Polar metabolites in human HTR-8/SVneo trophoblast cells after 12 hours of DCVC

Human HTR-8/SVneo extravillous trophoblast cells were treated for 12 hours with 20 µM S-(1,2-dichlorovinyl)-L-cysteine (DCVC) and compared with cells kept in medium alone. DCVC is a toxic trichloroethylene metabolite that is converted inside cells to reactive species and disrupts mitochondrial energy production. Amino acids, nucleotides and related polar metabolites were measured semi-quantitatively.

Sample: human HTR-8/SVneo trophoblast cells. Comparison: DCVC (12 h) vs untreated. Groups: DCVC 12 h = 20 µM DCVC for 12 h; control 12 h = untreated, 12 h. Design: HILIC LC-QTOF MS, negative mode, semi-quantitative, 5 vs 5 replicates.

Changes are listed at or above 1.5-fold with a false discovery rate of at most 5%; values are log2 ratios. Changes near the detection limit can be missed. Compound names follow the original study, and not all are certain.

Of 49 compounds compared, 12 were higher and 1 lower in “DCVC 12 h” than in “control 12 h”.

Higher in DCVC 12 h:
Tryptophan: +2.0, 5/5 agree; Oleic acid: +2.0, 5/5 agree; Inosine: +1.5, 5/5 agree; UDP-N-acetylglucosamine: +1.2, 5/5 agree; Dihydroxyacetone phosphate: +0.8, 5/5 agree; CMP: +0.7, 5/5 agree; Xanthine: +0.7, 5/5 agree; Creatine: +0.7, 5/5 agree; Taurine: +0.7, 5/5 agree; Histidine: +0.6, 5/5 agree; Alanine: +0.6, 5/5 agree; IMP: +0.6, 4/5 agree.

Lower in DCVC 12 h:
Phosphocreatine: -0.8, 5/5 agree.

Phosphocreatine falls while creatine rises, consistent with the creatine kinase buffer being drawn on to maintain ATP. Purine breakdown products inosine, xanthine and IMP are raised, and tryptophan and oleic acid increase about fourfold.